**Rattus norvegicus Eloc – Elongin-C [P83941]**

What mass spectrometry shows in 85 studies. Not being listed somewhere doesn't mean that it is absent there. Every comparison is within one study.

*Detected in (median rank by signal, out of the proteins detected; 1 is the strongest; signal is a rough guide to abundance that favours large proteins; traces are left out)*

thymus	#360 of 3800 (1 study)
spermatids	#540 of 4200 (1 study)
right atrium	#690 of 5700 (1 study)
heart ventricle	#460 of 2100 (1 study)
spermatocytes	#690 of 4300 (1 study)
left atrium	#790 of 5600 (1 study)
submandibular gland	#730 of 4700 (1 study)
right ventricle	#820 of 5300 (1 study)
INS-1E cells	#910 of 6300 (2 studies, 850 to 970)
NR8383 cells	#890 of 6000 (1 study)
left ventricle	#860 of 5400 (1 study)
trigeminal ganglion	#870 of 4800 (1 study)
glomerulus	#1000 of 6200 (1 study)
spleen	#660 of 2600 (1 study)
kidney tubules	#1000 of 5900 (1 study)
cerebral cortex	#820 of 3900 (1 study)
spinal cord	#1000 of 5500 (4 studies, 780 to 1200)
cerebellar white matter	#990 of 4900 (1 study)
cerebellum molecular layer	#1100 of 5100 (1 study)
atrial cardiomyocytes	#1000 of 4400 (1 study)
muscle	#600 of 1400 (1 study)
astrocytes	#960 of 3700 (1 study)
cortical neurons	#960 of 3300 (2 studies, 910 to 1000)
testis	#910 of 3000 (4 studies, 440 to 1200)
RCS cells	#970 of 3400 (1 study)
cardiomyocytes	#1100 of 4000 (3 studies, 410 to 1400)
bone marrow mesenchymal stromal cells	#1400 of 7300 (1 study)
skeletal muscle	#850 of 2600 (2 studies, 440 to 1300)
neocortex	#1000 of 3300 (1 study)
bronchoalveolar lavage fluid	#600 of 1100 (1 study)
cultured neuronal cells	#1400 of 6300 (1 study)
hippocampus	#1200 of 4400 (9 studies, middle half 1100 to 2000)
medial amygdala	#1200 of 4500 (1 study)
heart left ventricle	#1100 of 3300 (4 studies, 590 to 1500)
primitive heart tube	#1600 of 7100 (1 study)
Sertoli cells	#1200 of 4400 (1 study)
brain	#1000 of 3000 (8 studies, middle half 750 to 1500)
PC12 cells	#990 of 2700 (2 studies, 900 to 1100)
heart	#1100 of 3100 (12 studies, middle half 860 to 1300)
kidney	#1400 of 5100 (5 studies, 840 to 4400)
heart primordium	#1800 of 7200 (1 study)
visual cortex	#930 of 1900 (1 study)
lung	#1600 of 5100 (3 studies, 720 to 2300)
liver	#1300 of 3500 (8 studies, middle half 1200 to 1700)
spinal dorsal horn	#910 of 1700 (1 study)
INS-1 cells	#1600 of 5000 (1 study)
primary hepatocytes	#1000 of 2200 (1 study)
INS-1 832/13 cells	#1300 of 3200 (1 study)
neurointermediate lobe of pituitary	#2000 of 7400 (2 studies, 1500 to 2400)
ovary	#1200 of 2400 (1 study)
lateral septum	#1500 of 3800 (1 study)
colon	#1000 of 1800 (1 study)
nucleus accumbens	#1900 of 5900 (2 studies, 1100 to 2600)
oligodendrocyte precursor cells	#1600 of 3400 (1 study)
cardiac fibroblasts	#1600 of 2800 (1 study)
frontal cortex	#2500 of 5800 (2 studies, 600 to 4500)
medial prefrontal cortex	#2300 of 4500 (1 study)

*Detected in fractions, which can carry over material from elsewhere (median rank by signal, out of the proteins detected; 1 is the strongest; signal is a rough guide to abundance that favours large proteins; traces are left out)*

INS-1E cells, cytoplasm	#340 of 6800 (1 study)
INS-1E cells, nucleus	#1500 of 9300 (1 study)
INS-1E cells, membranes	#1900 of 9300 (1 study)

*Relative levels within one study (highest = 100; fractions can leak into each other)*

testis 100, skeletal muscle 71, kidney 38, lung 33
fractions of INS-1E cells: cytoplasm 100, whole 30, nucleus 18, membranes 7

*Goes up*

membrane-enriched fraction of rat L6 myoblast cell line differentiated into myotubes; 3 days of differentiation vs undifferentiated myoblasts: 1.3-fold (n=3)
membrane-enriched fraction of rat L6 myoblast cell line differentiated into myotubes; 7-day myotubes vs undifferentiated myoblasts: 1.3-fold (n=3)

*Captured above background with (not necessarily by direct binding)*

anti-FLAG pull-downs from rat INS-1E cells transfected with Flag-TSC22D1 or empty Flag vector vs anti-FLAG pull-downs from rat INS-1E cells transfected with empty Flag vector; Flag-TSC22D1 pull-down vs Flag vector control, both at 2 mM glucose: 43-fold (n=3)
anti-FLAG pull-downs from rat INS-1E cells transfected with Flag-TSC22D1 or empty Flag vector; Flag-TSC22D1 pull-down vs Flag vector control, both at 20 mM glucose: 41-fold (n=3)

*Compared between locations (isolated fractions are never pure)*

Rattus norvegicus; brain vs liver: 2.4-fold higher (n=3)
Rattus norvegicus; cardiac fibroblasts vs cardiomyocytes: 2.4-fold lower (n=3)
Rattus norvegicus INS-1E cells; cytoplasm vs total lysate: 2.6-fold higher (n=3)
Rattus norvegicus INS-1E cells; membrane fraction vs total lysate: 3.6-fold lower (n=3)
Rattus norvegicus INS-1E cells; nucleus vs total lysate: 1.6-fold lower (n=3)
Rattus norvegicus; skeletal muscle vs liver, both fresh frozen: 2.6-fold higher (n=4)
Rattus norvegicus; leg muscle vs kidney: 2.1-fold higher (n=4)
Rattus norvegicus; testis vs liver, both fresh frozen: 2.3-fold higher (n=4)
Rattus norvegicus; testis vs kidney: 2.7-fold higher (n=4)
Rattus norvegicus; testis vs liver: 2.6-fold higher (n=3)